Title: VIT_06s0004g03020 – Beta-galactosidase in Vitis vinifera [D7SKW9]

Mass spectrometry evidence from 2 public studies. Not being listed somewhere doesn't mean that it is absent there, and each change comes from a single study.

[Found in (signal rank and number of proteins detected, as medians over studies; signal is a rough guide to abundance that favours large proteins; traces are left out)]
• leaf petiole	rank 320 of 3900 (1 study)
• leaf petiole (Vitis vinifera with Grapevine red blotch virus)	rank 380 of 4000 (1 study)

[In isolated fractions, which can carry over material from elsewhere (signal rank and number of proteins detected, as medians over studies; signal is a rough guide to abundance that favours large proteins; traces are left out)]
• leaf, apoplastic fluid	rank 12 of 280 (1 study)